== Rattus norvegicus Transmembrane protein 130 (Tmem130) ==

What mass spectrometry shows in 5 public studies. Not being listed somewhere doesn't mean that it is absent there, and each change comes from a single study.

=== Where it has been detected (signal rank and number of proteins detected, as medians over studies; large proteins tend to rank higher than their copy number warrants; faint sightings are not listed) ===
* neurointermediate lobe of pituitary; #2900 of 7400 (2 studies, 2900 to 3000)
* INS-1E cells; #3700 of 10000 (1 study)
* INS-1 cells; #3200 of 4600 (1 study)
* cultured neuronal cells; #4200 of 6300 (1 study)

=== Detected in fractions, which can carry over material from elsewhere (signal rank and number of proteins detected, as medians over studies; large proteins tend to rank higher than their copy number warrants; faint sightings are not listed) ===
* INS-1E cells, nucleus; #2300 of 9300 (1 study)
* INS-1E cells, membranes; #2400 of 9300 (1 study)

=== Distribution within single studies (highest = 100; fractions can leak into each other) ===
* fractions of INS-1E cells: nucleus 100, membranes 85, whole 46, cytoplasm 3

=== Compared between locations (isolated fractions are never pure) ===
* cytoplasm vs total lysate [Rattus norvegicus INS-1E cells]: 17x lower (n=3)
* nucleus vs total lysate [Rattus norvegicus INS-1E cells]: 2.1x higher (n=3)